**LPG**

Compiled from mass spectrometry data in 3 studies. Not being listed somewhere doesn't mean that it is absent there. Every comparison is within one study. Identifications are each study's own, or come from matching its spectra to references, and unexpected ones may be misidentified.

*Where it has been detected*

- fruit (Eriobotrya japonica) [1 study]
- infected red blood cells (Plasmodium falciparum with Homo sapiens) [1 study]
- fruit (Prunus armeniaca) [1 study]